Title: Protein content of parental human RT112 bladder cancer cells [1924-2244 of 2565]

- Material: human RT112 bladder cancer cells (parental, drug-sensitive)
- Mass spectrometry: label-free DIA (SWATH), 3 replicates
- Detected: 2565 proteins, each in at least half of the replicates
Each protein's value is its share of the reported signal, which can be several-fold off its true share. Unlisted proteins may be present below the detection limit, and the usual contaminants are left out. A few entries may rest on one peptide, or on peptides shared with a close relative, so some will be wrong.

GSDMD [P57764]: 97 ppm; NUDT19 [A8MXV4]: 97 ppm; PLBD2 [Q8NHP8]: 96 ppm; NFKB1 [P19838]: 96 ppm; SCAMP1 [O15126]: 96 ppm; AGFG2 [O95081]: 96 ppm; TRIR [Q9BQ61]: 96 ppm; LMO7 [Q8WWI1]: 96 ppm; C11orf54 [Q9H0W9]: 96 ppm; PTGES2 [Q9H7Z7]: 96 ppm; CTSA [P10619]: 95 ppm.
AP1G1 [O43747]: 95 ppm; GIT1 [Q9Y2X7]: 95 ppm; IFIT5 [Q13325]: 95 ppm; ADNP [Q9H2P0]: 95 ppm; PIN1 [Q13526]: 95 ppm; TIMP1 [P01033]: 95 ppm; SLC35E1 [Q96K37]: 95 ppm; ACO2 [Q99798]: 95 ppm; CLINT1 [Q14677]: 95 ppm; RPS28 [P62857]: 95 ppm; IGF2 [P01344]: 95 ppm.
IPO7 [O95373]: 95 ppm; SCAMP3 [O14828]: 95 ppm; SARG [Q9BW04]: 95 ppm; NQO1 [P15559]: 95 ppm; TM9SF3 [Q9HD45]: 94 ppm; ROCK2 [O75116]: 94 ppm; CKAP5 [Q14008]: 94 ppm; PPP4R1 [Q8TF05]: 94 ppm; SETD7 [Q8WTS6]: 94 ppm; CRNKL1 [Q9BZJ0]: 94 ppm; PDCD11 [Q14690]: 94 ppm.
MYO18A [Q92614]: 94 ppm; SNX9 [Q9Y5X1]: 94 ppm; DPF2 [Q92785]: 94 ppm; RBM42 [Q9BTD8]: 94 ppm; RAPH1 [Q70E73]: 94 ppm; RAB3GAP2 [Q9H2M9]: 94 ppm; CPD [O75976]: 94 ppm; UCHL3 [P15374]: 93 ppm; S100A8 [P05109]: 93 ppm; NHERF2 [Q15599]: 93 ppm; MAP4 [P27816]: 93 ppm.
SCAMP2 [O15127]: 93 ppm; NHLRC2 [Q8NBF2]: 93 ppm; MMS19 [Q96T76]: 92 ppm; ELOC [Q15369]: 92 ppm; FBLIM1 [Q8WUP2]: 92 ppm; AP2M1 [Q96CW1]: 92 ppm; IFI35 [P80217]: 92 ppm; DCTN4 [Q9UJW0]: 92 ppm; ARFGAP3 [Q9NP61]: 92 ppm; SNTB2 [Q13425]: 92 ppm; MGST1 [P10620]: 91 ppm.
OSBP [P22059]: 91 ppm; SLPI [P03973]: 91 ppm; MAP2K2 [P36507]: 91 ppm; BCLAF1 [Q9NYF8]: 91 ppm; SORBS3 [O60504]: 91 ppm; PCBD2 [Q9H0N5]: 91 ppm; AP1S2 [P56377]: 91 ppm; BMS1 [Q14692]: 91 ppm; STRN3 [Q13033]: 90 ppm; SPAG9 [O60271]: 90 ppm; GOLGA4 [Q13439]: 90 ppm.
GALK1 [P51570]: 90 ppm; WDR11 [Q9BZH6]: 90 ppm; PLPBP [O94903]: 90 ppm; PCYOX1 [Q9UHG3]: 90 ppm; ITGB1 [P05556]: 90 ppm; RPRD2 [Q5VT52]: 90 ppm; PSME3 [P61289]: 90 ppm; NOC2L [Q9Y3T9]: 90 ppm; YAP1 [P46937]: 89 ppm; NOC4L [Q9BVI4]: 89 ppm; RAE1 [P78406]: 89 ppm.
LMAN1 [P49257]: 89 ppm; ECH1 [Q13011]: 89 ppm; ARHGDIB [P52566]: 89 ppm; F11R [Q9Y624]: 89 ppm; SDHB [P21912]: 89 ppm; SCYL1 [Q96KG9]: 89 ppm; MVK [Q03426]: 89 ppm; ANAPC7 [Q9UJX3]: 89 ppm; WRNIP1 [Q96S55]: 89 ppm; POLR2C [P19387]: 89 ppm; RAB18 [Q9NP72]: 88 ppm.
NUP214 [P35658]: 88 ppm; KEAP1 [Q14145]: 88 ppm; S100A9 [P06702]: 88 ppm; PCMT1 [P22061]: 88 ppm; NUP88 [Q99567]: 88 ppm; LAMTOR1 [Q6IAA8]: 88 ppm; LPCAT3 [Q6P1A2]: 87 ppm; ATP2C1 [P98194]: 87 ppm; TPP2 [P29144]: 87 ppm; CTSB [P07858]: 87 ppm; DHPS [P49366]: 87 ppm.
CHCHD7 [Q9BUK0]: 87 ppm; PRKAR1A [P10644]: 87 ppm; GAR1 [Q9NY12]: 87 ppm; RWDD4 [Q6NW29]: 86 ppm; SLC1A5 [Q15758]: 86 ppm; DCTN2 [Q13561]: 86 ppm; NT5C2 [P49902]: 86 ppm; OCIAD1 [Q9NX40]: 86 ppm; HSPA4L [O95757]: 86 ppm; SWAP70 [Q9UH65]: 86 ppm; SDHA [P31040]: 86 ppm.
DCTN6 [O00399]: 86 ppm; SIRT5 [Q9NXA8]: 86 ppm; TST [Q16762]: 86 ppm; ARL1 [P40616]: 85 ppm; CPSF3 [Q9UKF6]: 85 ppm; GLS [O94925]: 85 ppm; LAMB1 [P07942]: 85 ppm; AQR [O60306]: 85 ppm; C1QBP [Q07021]: 85 ppm; LAMTOR3 [Q9UHA4]: 85 ppm; PURA [Q00577]: 85 ppm.
PFKM [P08237]: 85 ppm; TFPI2 [P48307]: 85 ppm; DIP2B [Q9P265]: 85 ppm; EXOC7 [Q9UPT5]: 85 ppm; COPS5 [Q92905]: 85 ppm; RAB10 [P61026]: 84 ppm; ZMYND8 [Q9ULU4]: 84 ppm; SMARCA5 [O60264]: 84 ppm; RANBP2 [P49792]: 84 ppm; VPS45 [Q9NRW7]: 84 ppm; TBK1 [Q9UHD2]: 84 ppm.
UGGT1 [Q9NYU2]: 84 ppm; PLXNB2 [O15031]: 84 ppm; UBA3 [Q8TBC4]: 84 ppm; GDAP2 [Q9NXN4]: 83 ppm; ATP6V1E1 [P36543]: 83 ppm; TP53BP1 [Q12888]: 83 ppm; NSF [P46459]: 83 ppm; USP11 [P51784]: 83 ppm; PGRMC2 [O15173]: 83 ppm; DNAJC9 [Q8WXX5]: 83 ppm; CSNK2A2 [P19784]: 83 ppm.
CRYZ [Q08257]: 83 ppm; TRMT1 [Q9NXH9]: 83 ppm; PRXL2A [Q9BRX8]: 82 ppm; PLP2 [Q04941]: 82 ppm; CC2D1A [Q6P1N0]: 82 ppm; SMARCD2 [Q92925]: 82 ppm; P4HA2 [O15460]: 82 ppm; IKBIP [Q70UQ0]: 82 ppm; CASP3 [P42574]: 81 ppm; SH3KBP1 [Q96B97]: 81 ppm; YTHDC1 [Q96MU7]: 81 ppm.
ZNF185 [O15231]: 81 ppm; MRPS30 [Q9NP92]: 80 ppm; POLR2G [P62487]: 80 ppm; TSC22D4 [Q9Y3Q8]: 80 ppm; RBBP5 [Q15291]: 80 ppm; TRIM47 [Q96LD4]: 80 ppm; NFKBIB [Q15653]: 80 ppm; CDH1 [P12830]: 80 ppm; DNM2 [P50570]: 80 ppm; WDFY1 [Q8IWB7]: 80 ppm; DPM1 [O60762]: 80 ppm.
PEPD [P12955]: 80 ppm; MRPL13 [Q9BYD1]: 80 ppm; HSPG2 [P98160]: 80 ppm; GMDS [O60547]: 80 ppm; ARFGEF1 [Q9Y6D6]: 80 ppm; UQCRC1 [P31930]: 79 ppm; RPS6KA3 [P51812]: 79 ppm; CYRIB [Q9NUQ9]: 79 ppm; ACOX1 [Q15067]: 79 ppm; NDUFA7 [O95182]: 79 ppm; IST1 [P53990]: 78 ppm.
GALT [P07902]: 78 ppm; UBXN7 [O94888]: 78 ppm; NUP62 [P37198]: 78 ppm; YKT6 [O15498]: 78 ppm; ATP5MF [P56134]: 78 ppm; GLG1 [Q92896]: 78 ppm; RBM12B [Q8IXT5]: 78 ppm; TNXB [P22105]: 78 ppm; MESD [Q14696]: 78 ppm; EPS8 [Q12929]: 78 ppm; VAMP8 [Q9BV40]: 78 ppm.
TUBB8 [Q3ZCM7]: 78 ppm; EXOSC7 [Q15024]: 77 ppm; ATP1A1 [P05023]: 77 ppm; ARF6 [P62330]: 77 ppm; FXR1 [P51114]: 77 ppm; PPT1 [P50897]: 77 ppm; L1RE1 [Q9UN81]: 76 ppm; TM9SF4 [Q92544]: 76 ppm; PTK2 [Q05397]: 76 ppm; CMAS [Q8NFW8]: 76 ppm; LAMA5 [O15230]: 76 ppm.
FDXR [P22570]: 76 ppm; ADD1 [P35611]: 76 ppm; SSH3 [Q8TE77]: 76 ppm; OGA [O60502]: 76 ppm; IGF2BP3 [O00425]: 76 ppm; NT5C [Q8TCD5]: 76 ppm; LAMA3 [Q16787]: 76 ppm; SCRN1 [Q12765]: 76 ppm; PGAM5 [Q96HS1]: 76 ppm; NDUFV2 [P19404]: 76 ppm; CUL3 [Q13618]: 75 ppm.
IFIT3 [O14879]: 75 ppm; SVIL [O95425]: 75 ppm; RWDD1 [Q9H446]: 75 ppm; PIK3R4 [Q99570]: 75 ppm; AP2B1 [P63010]: 75 ppm; IL1RN [P18510]: 75 ppm; SNF8 [Q96H20]: 75 ppm; CCDC22 [O60826]: 75 ppm; INF2 [Q27J81]: 75 ppm; AGR3 [Q8TD06]: 75 ppm; EPS15 [P42566]: 74 ppm.
DNAJC7 [Q99615]: 74 ppm; VRK1 [Q99986]: 74 ppm; RTF1 [Q92541]: 74 ppm; EHD2 [Q9NZN4]: 74 ppm; MBD2 [Q9UBB5]: 74 ppm; NRBP1 [Q9UHY1]: 74 ppm; COL12A1 [Q99715]: 74 ppm; FAH [P16930]: 74 ppm; PDHA1 [P08559]: 73 ppm; NDRG3 [Q9UGV2]: 73 ppm; LAMB3 [Q13751]: 73 ppm.
CHP1 [Q99653]: 73 ppm; FAM114A2 [Q9NRY5]: 73 ppm; APPL1 [Q9UKG1]: 73 ppm; HCK [P08631]: 72 ppm; CANX [P27824]: 72 ppm; ADAR [P55265]: 72 ppm; MPST [P25325]: 72 ppm; RAI1 [Q7Z5J4]: 72 ppm; TRIM56 [Q9BRZ2]: 72 ppm; SMTN [P53814]: 72 ppm; KPNA4 [O00629]: 72 ppm.
TRIM25 [Q14258]: 72 ppm; MRPL39 [Q9NYK5]: 72 ppm; ISOC2 [Q96AB3]: 72 ppm; EPS15L1 [Q9UBC2]: 72 ppm; OAS1 [P00973]: 71 ppm; SLC25A3 [Q00325]: 71 ppm; AAK1 [Q2M2I8]: 71 ppm; CHCHD3 [Q9NX63]: 71 ppm; PAM16 [Q9Y3D7]: 71 ppm; TNPO3 [Q9Y5L0]: 71 ppm; EIF4G3 [O43432]: 71 ppm.
RABAC1 [Q9UI14]: 71 ppm; FNTA [P49354]: 71 ppm; ACOT13 [Q9NPJ3]: 71 ppm; LONP2 [Q86WA8]: 71 ppm; PALM2AKAP2 [Q9Y2D5]: 71 ppm; PSPH [P78330]: 70 ppm; MRPL22 [Q9NWU5]: 70 ppm; OSBPL9 [Q96SU4]: 70 ppm; NHSL3 [Q9P206]: 70 ppm; PIN4 [Q9Y237]: 70 ppm; CD74 [P04233]: 70 ppm.
CUL1 [Q13616]: 69 ppm; ANKRD28 [O15084]: 69 ppm; GBF1 [Q92538]: 69 ppm; PRKCD [Q05655]: 69 ppm; MYH11 [P35749]: 69 ppm; SELENOF [O60613]: 69 ppm; VPS4A [Q9UN37]: 69 ppm; CDC5L [Q99459]: 69 ppm; RBM10 [P98175]: 69 ppm; TBCE [Q15813]: 69 ppm; SFXN3 [Q9BWM7]: 69 ppm.
SMARCA4 [P51532]: 69 ppm; MYO1E [Q12965]: 69 ppm; OGDH [Q02218]: 68 ppm; MLEC [Q14165]: 68 ppm; ALDH1A1 [P00352]: 68 ppm; SPTLC1 [O15269]: 68 ppm; AP2A2 [O94973]: 68 ppm; ACADM [P11310]: 68 ppm; ACADVL [P49748]: 68 ppm; CLIC3 [O95833]: 68 ppm; ZNRD2 [O60232]: 68 ppm.
SSNA1 [O43805]: 68 ppm; RAB14 [P61106]: 68 ppm; TIMM44 [O43615]: 68 ppm; TWF2 [Q6IBS0]: 68 ppm; ALDH3A2 [P51648]: 68 ppm; PPP1R18 [Q6NYC8]: 68 ppm; ITGA2 [P17301]: 67 ppm; ASF1B [Q9NVP2]: 67 ppm; POLDIP2 [Q9Y2S7]: 67 ppm; LZTFL1 [Q9NQ48]: 67 ppm; SF3A3 [Q12874]: 67 ppm.
RPRD1A [Q96P16]: 67 ppm; CAVIN1 [Q6NZI2]: 67 ppm; KIF2A [O00139]: 67 ppm; APOL2 [Q9BQE5]: 66 ppm; VAV2 [P52735]: 66 ppm; MCTS1 [Q9ULC4]: 66 ppm; GPAA1 [O43292]: 66 ppm; CETN2 [P41208]: 66 ppm; ATP5ME [P56385]: 66 ppm; TSNAX [Q99598]: 65 ppm; PPP1R21 [Q6ZMI0]: 65 ppm.
MRPS22 [P82650]: 65 ppm; CSRP2 [Q16527]: 65 ppm; FTH1 [P02794]: 65 ppm; SUMF1 [Q8NBK3]: 65 ppm; LAMC1 [P11047]: 65 ppm; CYFIP1 [Q7L576]: 65 ppm; ARL6IP1 [Q15041]: 65 ppm; PPA2 [Q9H2U2]: 64 ppm; MCRIP1 [C9JLW8]: 64 ppm; NAGK [Q9UJ70]: 64 ppm; EMC1 [Q8N766]: 64 ppm.
USP9X [Q93008]: 64 ppm; FKBP8 [Q14318]: 64 ppm.